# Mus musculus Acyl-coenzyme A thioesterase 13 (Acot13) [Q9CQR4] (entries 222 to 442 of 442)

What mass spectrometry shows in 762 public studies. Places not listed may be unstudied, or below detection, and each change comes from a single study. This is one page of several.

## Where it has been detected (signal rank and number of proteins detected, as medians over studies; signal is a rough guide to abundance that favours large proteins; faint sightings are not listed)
* preCFU-E bone marrow progenitors  rank 2200 of 4400 (1 study)
* embryonic stem cells  rank 2300 of 5000 (19 studies, middle half 1500 to 3100)
* pelvis  rank 2600 of 6100 (1 study)
* gastruloids  rank 2400 of 5000 (1 study)
* MII oocytes  rank 2400 of 5200 (3 studies, 1100 to 2700)
* bEnd.3 cells  rank 2500 of 5300 (2 studies, 2300 to 2700)
* aortic root  rank 1700 of 2400 (1 study)
* MH22a cells  rank 2700 of 6300 (1 study)
* KPK cells  rank 2100 of 3700 (1 study)
* lymph node T cells  rank 3000 of 7000 (1 study)
* spleen B cells  rank 2700 of 5900 (2 studies, 2200 to 3200)
* spinal cord stem cell cultures  rank 2500 of 4900 (1 study)
* lung tumor  rank 2500 of 5000 (2 studies, 2300 to 2800)
* inhibitory forebrain neurons  rank 2200 of 3800 (1 study)
* Ba/F3 cells  rank 2700 of 5300 (2 studies, 2600 to 2800)
* embryonic cerebral cortex  rank 2900 of 6200 (2 studies, 2200 to 3600)
* forearm bone  rank 3000 of 6400 (1 study)
* spleen T cells  rank 2200 of 3300 (1 study)
* late 1-cell embryo  rank 2700 of 5200 (2 studies, 2700 to 2800)
* lung fibroblasts  rank 3200 of 7100 (1 study)
* blood progenitor cells  rank 3400 of 8300 (1 study)
* B16 cells  rank 2800 of 5600 (1 study)
* lung neutrophils  rank 2400 of 3800 (1 study)
* LLC cells  rank 2900 of 5500 (1 study)
* femur  rank 3100 of 6200 (1 study)
* T-cell blasts  rank 2600 of 4100 (1 study)
* forepaw  rank 2400 of 3500 (1 study)
* fibroblasts  rank 3200 of 6400 (2 studies, 2900 to 3600)
* kidney glomerulus  rank 3900 of 8800 (1 study)
* Th17 cells  rank 2800 of 4600 (2 studies, 1800 to 3800)
* cytotoxic T cells  rank 3400 of 6600 (5 studies, 2200 to 3700)
* Th2 cells  rank 3500 of 7200 (1 study)
* activated splenocytes  rank 3000 of 5000 (1 study)
* preMegE bone marrow progenitors  rank 2800 of 4200 (1 study)
* retinal progenitor cells  rank 2900 of 4700 (1 study)
* N9 microglia  rank 3500 of 6300 (1 study)
* pancreatic epithelial cells  rank 3300 of 5400 (1 study)
* E0771 cells  rank 3500 of 6000 (1 study)
* calvaria  rank 3100 of 4600 (1 study)
* colon (Mus musculus with Citrobacter rodentium)  rank 3300 of 4700 (1 study)
* podocytes  rank 4100 of 7400 (1 study)
* mammary xenograft tumor (Homo sapiens with Mus musculus)  rank 4400 of 8100 (1 study)
* embryo head  rank 4400 of 7400 (1 study)
* spermatocytes  rank 4300 of 7000 (1 study)
* somites  rank 4600 of 7500 (1 study)
* anterior presomitic mesoderm  rank 4600 of 7500 (1 study)
* NSC-34 cells  rank 4400 of 6300 (1 study)
* ML-1 cells  rank 4600 of 7000 (1 study)
* posterior presomitic mesoderm  rank 4800 of 7400 (1 study)

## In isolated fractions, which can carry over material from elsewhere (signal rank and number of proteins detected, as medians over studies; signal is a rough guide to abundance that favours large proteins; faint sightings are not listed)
* kidney, nuclear extract  rank 76 of 7200 (1 study)
* liver, nuclear extract  rank 150 of 6500 (1 study)
* brown adipocytes, mitochondria  rank 180 of 3200 (1 study)
* heart, membranes  rank 230 of 3800 (2 studies, 220 to 250)
* kidney, mitochondria  rank 130 of 1100 (2 studies, 96 to 170)
* heart, mitochondria  rank 120 of 890 (15 studies, middle half 88 to 150)
* skeletal muscle, mitochondria  rank 110 of 680 (2 studies, 82 to 140)
* hippocampus, P2 membrane fraction  rank 240 of 2900 (1 study)
* heart, decellularized extracellular matrix  rank 240 of 2600 (1 study)
* primary hepatocytes, insoluble fraction  rank 220 of 2200 (1 study)
* hepatic stellate cells, membranes  rank 300 of 3900 (1 study)
* skeletal muscle, soluble fraction  rank 290 of 3100 (1 study)
* brown adipose tissue, mitochondria  rank 170 of 1000 (6 studies, 120 to 1000)
* kidney tubular epithelial cells, mitochondria  rank 210 of 1400 (1 study)
* small intestinal epithelial cells, membranes  rank 440 of 6400 (1 study)
* striatum, synaptic mitochondria  rank 180 of 1000 (1 study)
* brain and spinal cord, myelin  rank 390 of 4400 (1 study)
* brain, mitochondria  rank 320 of 2400 (3 studies, 180 to 430)
* GT1-7 cells, mitochondria  rank 400 of 3400 (1 study)
* liver, mitochondria  rank 310 of 1900 (6 studies, 210 to 460)
* mesothelial cells, membranes  rank 550 of 6000 (1 study)
* lung, nuclear extract  rank 620 of 7400 (1 study)
* hippocampus, synaptosomes  rank 480 of 3900 (6 studies, 200 to 640)
* cerebral cortex, synaptosomes  rank 620 of 6400 (2 studies, 550 to 700)
* brain, myelin  rank 260 of 1000 (1 study)
* striatum, synaptic membranes  rank 430 of 2700 (2 studies, 310 to 560)
* brain, synaptosomes  rank 360 of 1800 (1 study)
* cerebral cortex, synaptoneurosomes  rank 410 of 2300 (1 study)
* inferior colliculus, synaptosome-enriched P2 fraction  rank 630 of 4700 (1 study)
* brain, membranes  rank 440 of 2200 (2 studies, 320 to 550)
* bone marrow, membranes  rank 870 of 8500 (1 study)
* liver, membranes  rank 560 of 3500 (1 study)
* liver, cytoplasm  rank 830 of 6600 (1 study)
* GT1-7 cells, light organelle pellet  rank 610 of 3500 (1 study)
* striatum, synaptosomes  rank 920 of 7800 (1 study)
* heart left ventricle, soluble fraction  rank 650 of 3800 (1 study)
* synaptosomes  rank 680 of 3000 (1 study)
* frontal cortex, synaptosomes  rank 680 of 2800 (1 study)
* hippocampus, cytosol  rank 1200 of 7800 (1 study)
* retina photoreceptor segments, photoreceptor segments  rank 740 of 3000 (1 study)
* C2C12 cells, cytoplasm  rank 1100 of 6900 (1 study)
* brain microvessels, microvascular fragments  rank 1400 of 9100 (1 study)
* cortical neuron soma, soma  rank 1200 of 5800 (1 study)
* cerebral cortex, cytosol  rank 1500 of 8200 (1 study)
* stem cells, chromatin  rank 1100 of 4300 (1 study)
* retina, membranes  rank 1200 of 4200 (1 study)

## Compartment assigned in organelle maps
* mitochondrion  cortical neurons, liver, E14TG2a cells, RAW264.7 cells

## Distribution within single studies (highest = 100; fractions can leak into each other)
* heart mitochondria 100, kidney mitochondria 46, brown adipose tissue mitochondria 24, liver mitochondria 16
* left ventricle 100, right ventricle 98, right atrium 28, left atrium 25
* heart 100, kidney 51, skeletal muscle 45, liver 44, down to spleen 23
* kidney 100, brain 46, liver 41
* kidney 100, lung 23, thymus 5, spleen 3
* tendon 100, skeletal muscle 28, muscle-tendon junction 26
* kidney 100, liver 52, brain 48
* heart 100, skeletal muscle 16, kidney 13, brain 11, down to small intestine 1
* dorsal spinal cord 100, dorsal root ganglion 29, sciatic nerve 29, paw skin 14
* fractions of 4T1 cells: blebbisomes 100, motile vesicles 96, 2800 g pellet 77, large extracellular vesicles 23, down to small extracellular vesicles 9

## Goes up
* mouse Ba/F3 cells expressing FLT3-ITD with the insertion in the juxtamembrane domain; quizartinib (24 h) vs untreated: 2.2× (n=4)
* biceps femoris muscle of young mice; voluntary wheel running vs sedentary, male mice at ZT16: 1.5× (n=3)
* brain of C57BL/6J mice; 4 weeks vs 1 week of age: 5.2× (n=9)
* crude synaptic vesicle fraction from brains of mice; 3 months vs 1 month old, wild type: 1.8× (n=3)
* mouse embryonic fibroblasts and early iPSC colonies during reprogramming with Yamanaka factors; CYLD-deficient vs wild-type, day 3 of reprogramming: 1.5× (n=3)
* mouse embryonic fibroblasts and early iPSC colonies during reprogramming with Yamanaka factors; day 3 vs day 0 of reprogramming, CYLD-deficient: 1.5× (n=3)
* mouse EPP2 pancreatic cancer cells with doxycycline-induced Cas9; 50 nM rapamycin (40 h) vs DMSO in Ctu1 knockout cells: 1.6× (n=5)
* mouse EPP2 pancreatic cancer cells with doxycycline-induced Cas9; 50 nM rapamycin (40 h) vs DMSO in Elp3 knockout cells: 1.7× (n=5)
* gastrocnemius muscle of adult male mice; COX10 knockout vs wild type: 1.8× (n=3)
* mouse embryonic stem cell-derived gastruloids; 72 h vs 0 h: 1.9× (n=3)
* mini-gut organoids grown from mouse Lgr5+ intestinal stem cells in Matrigel; differentiated enterocyte-like state (Wnt inhibition with IWP-2) vs crypt-like state (Wnt stimulation with CHIR99021): 1.9× (n=3)
* mini-gut organoids grown in Matrigel from mouse Lgr5+ intestinal stem cells; differentiated (Wnt inhibition, IWP-2) vs crypt-like (Wnt stimulation, CHIR99021): 1.9× (n=3)
* J774.2 mouse macrophage cells; Mycobacterium tuberculosis infection (MOI 5, 24 h) vs uninfected: 1.9× (n=3)
* cultured mouse keratinocytes co-cultured with dermal fibroblasts; Foxn1 overexpression vs GFP control, both in normoxia: 1.5×
* cultured mouse keratinocytes co-cultured with dermal fibroblasts; Foxn1 overexpression vs GFP control, both in hypoxia: 1.6×
* kidney of C57BL/6J mice; 4 weeks vs 1 week of age: 3.1× (n=10)
* Slc33a1 knockout KPK mouse lung cancer cells; Slc33a1 knockout with empty vector vs Slc33a1 cDNA add-back: 1.7× (n=3)
* liver tissue of adult male C57BL/6N mice on a chow diet; IMT vs vehicle, both on a chow diet: 1.9× (n=3)
* liver tissue of adult male C57BL/6N mice on a high-fat diet; IMT vs vehicle, both on a high-fat diet: 1.5× (n=3)
* ultrapure mitochondria isolated from liver of adult male C57BL/6N mice on a chow diet; IMT vs vehicle, both on a chow diet: 2.1× (n=3)
* ultrapure mitochondria isolated from liver of adult male C57BL/6N mice on a high-fat diet; IMT vs vehicle, both on a high-fat diet: 1.6× (n=3)
* extracellular vesicles secreted from mouse liver; high-fat diet steatosis vs control diet: 3× (n=10)
* liver of C57BL/6J mice; 4 weeks vs 1 week of age: 2.2× (n=10)
* liver of mice; liver-specific Lonp1 knockout vs wild type: 1.6× (n=3)
* quiescent primary lung fibroblasts from mice, grown to confluence in culture; 450 mOsm/l medium vs 350 mOsm/l control, both at 37 °C: 1.3× (n=2)
* cultured primary mouse mast cells; IgE and IL-33 vs untreated: 1.8× (n=4)
* cultured primary mouse mast cells; IL-4 and IL-33 vs untreated: 2× (n=4)
* cultured primary mouse mast cells; IgE, IL-4 and IL-33 vs untreated: 2.5× (n=4)
* mouse embryonic fibroblast (MEF) cells; osmotic stress (sucrose 450 mosm/L, 24 h) vs control medium, both mock transfected: 3.1× (n=5)
* mouse embryonic fibroblast (MEF) cells; osmotic stress (sucrose 450 mosm/L, 24 h) vs control medium, both Bpgm knockdown: 2.4× (n=5)
* oocytes isolated from mouse ovaries; postnatal day 10 vs day 5: 1.9× (n=6)
* primary hepatocytes isolated from liver of adult male C57BL/6NTac mice and 2D-cultured vs liver of adult male C57BL/6NTac mice; 24 h 2D culture of primary hepatocytes vs whole liver: 3.3× (n=8)
* YFP-high sorted Purkinje neurons of mice; Mfn2 knockout vs control, at 8 weeks: 1.9× (n=3)
* subcutaneous white adipose tissue of male C57BL/6J mice; cold (5 °C) vs thermoneutral (30 °C), 3 weeks: 3× (n=5)
* white adipose tissue of mice; 5% protein vs 20% protein diet, both high-carbohydrate, wild type: 1.9× (n=4)

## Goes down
* primary B cells from mouse lymph nodes, activated in culture; LPS + IL-4 stimulation vs naive: 2.3× (n=3)
* primary B cells from mouse lymph nodes; activated vs naive: 1.7× (n=3)
* CD19+ B cells sorted from lymph nodes of adult C57BL/6 mice; LPS and IL-4 (24 h) vs naive: 1.6× (n=3)
* B cells purified from lymph nodes of adult C57BL/6 mice; anti-CD40 + IL-4 (40 h) vs naive: 2.4× (n=3)
* B cells purified from lymph nodes of adult C57BL/6 mice; anti-IgM + anti-CD40 (40 h) vs naive: 1.6× (n=3)
* B cells purified from lymph nodes of adult C57BL/6 mice; anti-IgM + anti-CD40 + IL-4 (40 h) vs naive: 1.9× (n=3)
* B cells purified from lymph nodes of adult C57BL/6 mice; anti-IgM + IL-4 (40 h) vs naive: 2.4× (n=3)
* bone marrow-derived macrophages from mice; LPS (48 h) vs untreated, wild type: 2.3× (n=3)
* crude mitochondrial fraction from brown adipose tissue of adult mice; cold (6 °C) for 7 days vs thermoneutrality (30 °C): 1.9× (n=3)
* primary CD4+ T cells from mice transduced with a Foxk1 vector vs primary CD4+ T cells from mice transduced with an empty vector; FOXK1 overexpression vs empty vector, both activated with CD3/CD28 for 24 h: 2.3× (n=4)
* primary CD4+ T cells from mice transduced with a Foxk1 vector vs primary CD4+ T cells from mice transduced with an empty vector; FOXK1 overexpression vs empty vector, both activated with CD3/CD28 for 48 h: 2.8× (n=4)
* primary CD4+ T cells from mice transduced with an empty vector; CD3/CD28 activation for 48 h vs non-stimulated, empty vector: 1.9× (n=4)
* EpCAM+ colonic epithelial cells sorted from distal colon of C57BL/6 mice; wild-type C. rodentium-attached cells (6 dpi) vs uninfected: 1.8× (n=3)
* EpCAM+ colonic epithelial cells sorted from distal colon of C57BL/6 mice; CRM12 C. rodentium-attached cells (6 dpi) vs uninfected: 1.5× (n=3)
* in vitro activated cytotoxic T lymphocytes from mouse, maintained in IL-2; Usp30 knockout vs wild type, IL-2 maintained: 3.2× (n=4)
* in vitro activated cytotoxic T lymphocytes from mouse, maintained in IL-2; Usp30 knockout vs wild type, both restimulated with anti-CD3 for 4.5 h: 2.6× (n=4)
* in vitro activated cytotoxic T lymphocytes from mouse, maintained in IL-2; Usp30 knockout vs wild type, both restimulated with anti-CD3 for 4.5 h plus cycloheximide: 3.4× (n=4)
* duodenum of adult MCPT5WT x ST2f/f littermate control mice; Hpb infection (day 14) vs naive, in control mice: 1.7× (n=4)
* duodenum of adult MCPT5Cre x ST2f/f mast cell ST2 conditional knockout mice; Hpb infection (day 14) vs naive, in mast cell ST2 cKO mice: 1.8× (n=4)
* mouse embryonic stem cells (E14TG2a) differentiated towards epiblast-like cells; 24 h of epiblast-like cell induction vs untreated: 2.1× (n=4)
* mouse embryonic stem cells (E14TG2a) differentiated towards epiblast-like cells; 48 h of epiblast-like cell induction vs untreated: 3.3× (n=4)
* epiblast-like cells differentiated for 48 h from mouse J1 embryonic stem cells vs naive mouse J1 embryonic stem cells cultured in 2i/LIF; epiblast-like cells (48 h differentiation) vs naive embryonic stem cells, both wild type: 3.3× (n=3)
* mouse embryonic stem cell-derived gastruloids; 48 h vs 0 h: 1.9× (n=3)
* hearts of 26-day-old Bud23 fl/fl mice; Bud23 knockout (Mck-Cre) vs Cre-negative littermate control: 1.5× (n=3)
* heart tissue of mice; heterozygous Chchd10 mutant knock-in vs wild type: 1.5× (n=4)
* immortalized adult-derived mouse microglial (IMG) cells; LPS (24 h) vs untreated, in wild type cells: 1.9× (n=3)
* immortalized adult-derived mouse microglial (IMG) cells; LPS (24 h) vs untreated, in Kdm5b knockout cells: 1.8× (n=3)
* immortalized bone-marrow-derived macrophages from mice; Pam3CSK4 (100 ng/mL, 6 h) vs untreated: 4× (n=3)
* immortalized bone-marrow-derived macrophages from mice; extracellular Kdo2-lipid A (1 ng/mL, 24 h) vs untreated: 3.4× (n=3)
* immortalized bone-marrow-derived macrophages from mice; transfected Kdo2-lipid A (1 ng/mL, 24 h) vs untreated: 2.3× (n=3)
* immortalized bone-marrow-derived macrophages from mice; Pam3CSK4 priming then transfected Kdo2-lipid A vs untreated: 2.7× (n=3)
* immortalized bone-marrow-derived macrophages from mice; Pam3CSK4 priming then transfected lipid IVa vs untreated: 5.2× (n=3)
* immortalized mouse macrophages (wild type); LPS (24 h) vs untreated: 1.8× (n=3)
* immortalized mouse macrophages with CRISPR MARCKS knockout; LPS (24 h) vs untreated, in MARCKS knockout cells: 2.5× (n=3)
* inguinal white adipose tissue of adult male C57BL/6J mice; high-fat diet-induced obesity vs chow-fed control: 1.8× (n=5)
* intestinal epithelial cells isolated from the colon of mice; wild-type Citrobacter rodentium infection vs uninfected: 1.5× (n=2)
* kidney of adult mice; unilateral ureteral obstruction vs sham operation: 4.9× (n=5)
* kidney of male mice; ischemia-reperfusion injury vs sham, both on methionine-deprived diet: 1.7× (n=3)
* kidney of mice with hepatocyte-specific Uox deletion and control mice; liver-specific Uox knockout vs control: 1.6× (n=6)
* liver of C57BL/6N-background mice; Apc/Smad4 intestinal cancer cachexia vs wild-type littermates, females: 1.3× (n=2)
* liver of BALB/c nude mice; SEKI melanoma xenograft cachexia vs tumour-free controls, females: 1.6× (n=2)
* liver of male C57BL/6 mice; CCl4 vs olive oil control: 1.3× (n=3)
* lung of adult male C57BL/6 mice; LPS vs saline control: 1.6× (n=3)
* naive CD4+ T cells purified from spleens of mice; 24 h activation with anti-CD3/CD28 vs resting, young mice: 1.9× (n=3)
* RAW264.7-Dox-Cas9 mouse macrophage cells with Cas9 induced by doxycycline; LPS vs untreated, in ROSA control knockout cells: 2.1× (n=3)
* right ventricle of mice; Pkp2 conditional knockout vs control: 1.5× (n=5)
* striatum of mice; R6/2 vs non-carrier, both with astrocyte-targeted ZFP: quantified only in Astrocyte ZFP wild-type striatum (n=3)
* synaptic membrane fraction from striatum of mice; glutamatergic neuron-specific Fbxo7 knockout vs wild type: 2× (n=3)

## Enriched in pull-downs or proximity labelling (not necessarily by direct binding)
* anti-FLAG pull-downs from crude mitochondria of heart of 13-week-old mice; Tfam-FLAG vs wild-type anti-FLAG pull-down, high-salt buffer: quantified only in FLAG high salt (n=4)
* immunoprecipitates from mouse hippocampus; anti-CAMKV IP vs no-antibody control: 2.3× (n=2)
* streptavidin pull-downs of mitochondrial proximity-labeled proteins from dissociated kidney cells of healthy C57BL/6 mice; photocatalyst CAT-S labeling vs no-catalyst control: 2.7× (n=3)
* antibody-guided proximity-labeling pull-downs from mouse RAW264.7 macrophage cells; SSBP1 antibody vs PABPC1 antibody: 3.2× (n=3)

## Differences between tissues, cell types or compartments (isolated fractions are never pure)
* extracellular vesicles from mouse 4T1 breast cancer cells; MoVes vs small EVs: 12× higher (n=3)
* extracellular vesicles from mouse 4T1 breast cancer cells; MoVes vs large EVs: 3.7× higher (n=3)
* Mus musculus brain; MDVs vs parental mitochondria, PINK1 knockout: 3.2× higher (n=3)
* Mus musculus brain; pericentric heterochromatin vs whole nuclei, brain: quantified only in brain nuclei (n=3)
* Mus musculus; dorsal spinal cord vs dorsal root ganglia: 3.4× higher (n=6)
* Mus musculus mitochondria; heart vs brown adipose tissue: 4.7× higher (n=5)
* Mus musculus mitochondria; heart vs skeletal muscle mitochondria, fed: 2× higher (n=5)
* Mus musculus; heart vs skeletal muscle: 2.1× higher (n=4)
* Mus musculus mitochondria; kidney vs liver: 2.9× higher (n=5)
* Mus musculus; kidney vs brain: 2.2× higher (n=2)
* Mus musculus; kidney vs brain: 2.1× higher (n=2)
* Mus musculus nuclear extract; kidney vs liver, ZT4: 1.6× higher (n=3)
* Mus musculus nuclear extract; kidney vs liver, ZT7: 3.6× higher (n=3)
* Mus musculus nuclear extract; kidney vs liver, ZT10: 2.3× higher (n=3)
* heart tissue of mice; left atrium vs left ventricle: 3.5× lower (n=3)
* Mus musculus; Lgr5-high cells vs Lgr5-low cells: 1.7× lower (n=12)
* Mus musculus mitochondria; liver vs heart: 6.3× lower (n=5)
* hepatocytes sorted by CD73 and E-cadherin from mouse liver; lobule layer 8 vs lobule layer 1: 1.5× higher (n=5)
* Mus musculus liver; pericentric heterochromatin vs whole nuclei, liver: quantified only in liver nuclei (n=3)
* Mus musculus; lung vs kidney: 4.9× lower (n=3)
* Mus musculus membranes; lung vs liver: 33× lower (n=3)
* Mus musculus nuclear extract; lung vs liver, ZT7: 1.6× lower (n=3)
* Mus musculus nuclear extract; lung vs liver, ZT10: 5.3× lower (n=3)
* Mus musculus; outer nuclear layer vs photoreceptor segments, in control mice: 3.3× lower (n=6)
* heart tissue of mice; right atrium vs right ventricle: 3.5× lower (n=3)
* Mus musculus; epithelial cell-enriched fraction vs whole jejunum tissue: 1.9× higher (n=9)
* soleus muscle of mice, dissected into parts; tendon vs central muscle: 3.1× higher (n=4)
* soleus muscle of mice, dissected into parts; tendon vs muscle-tendon junction: 3.5× higher (n=4)